## Rattus norvegicus Prc1, Protein regulator of cytokinesis 1 [A0A8I6APJ5]

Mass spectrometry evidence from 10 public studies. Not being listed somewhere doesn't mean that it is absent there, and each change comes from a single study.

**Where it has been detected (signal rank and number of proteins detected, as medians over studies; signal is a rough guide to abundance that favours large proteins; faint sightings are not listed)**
- R28 cells; #1700 of 4200 (1 study)
- INS-1E cells; #2900 of 10000 (1 study)
- NR8383 cells; #2500 of 6000 (1 study)
- cultured neuronal cells; #2700 of 6300 (1 study)
- astrocytes; #2300 of 3700 (1 study)
- INS-1 cells; #2700 of 5000 (1 study)
- primitive heart tube; #3600 of 7100 (1 study)
- heart primordium; #3700 of 7200 (1 study)
- testis; #3800 of 5600 (1 study)

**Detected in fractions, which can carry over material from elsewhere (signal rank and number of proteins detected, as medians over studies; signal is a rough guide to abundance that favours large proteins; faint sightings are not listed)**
- INS-1E cells, membranes; #1400 of 9300 (1 study)
- INS-1E cells, nucleus; #1900 of 9300 (1 study)

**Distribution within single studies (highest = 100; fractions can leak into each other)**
- fractions of INS-1E cells: membranes 100, nucleus 87, whole 41, cytoplasm 6

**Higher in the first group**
- 24 h after oleic acid vs before treatment [lung tissue of rats]: 1.9x (n=3)

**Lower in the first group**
- palmitate 0.4 mM (24 h) vs untreated [rat INS-1E insulinoma cells]: 1.5x (n=2)

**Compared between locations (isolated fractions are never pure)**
- cytoplasm vs total lysate [Rattus norvegicus INS-1E cells]: 12x lower (n=3)
- membrane fraction vs total lysate [Rattus norvegicus INS-1E cells]: 2x higher (n=3)
- nucleus vs total lysate [Rattus norvegicus INS-1E cells]: 1.9x higher (n=3)